# Pseudomonas putida Uncharacterized protein (PP_2277) [Q88KL3]

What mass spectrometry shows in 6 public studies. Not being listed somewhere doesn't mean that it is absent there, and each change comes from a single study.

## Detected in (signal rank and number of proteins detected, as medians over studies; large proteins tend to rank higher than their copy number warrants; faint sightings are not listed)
cultured cells [#1500 of 2300 (4 studies, 1000 to 1900)]

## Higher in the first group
L-malate added to D-alanine vs D-alanine alone [engineered Pseudomonas putida KT2440 strain grown in M9 minimal medium]: 4x (n=3)
acetate vs glucose as carbon source [Pseudomonas putida KT2440 wild-type strain cultures]: 3.5x (n=3)

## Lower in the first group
p-coumarate added to D-alanine and L-malate vs D-alanine and L-malate alone [engineered Pseudomonas putida KT2440 strain grown in M9 minimal medium]: 3.3x (n=3)
isoprenol vs no isoprenol [Pseudomonas putida KT2440 strain HGL0496 cultured in M9 glucose medium]: 3x (n=3)
isoprenol vs no isoprenol [Pseudomonas putida KT2440 strain HGL0500 cultured in M9 glucose medium]: 5.4x (n=3)
isoprenol vs no isoprenol [Pseudomonas putida KT2440 strain HGL0638 cultured in M9 glucose medium]: 20x (n=3)
isoprenol vs no isoprenol [Pseudomonas putida KT2440 strain HGL0640 cultured in M9 glucose medium]: 1.5x (n=3)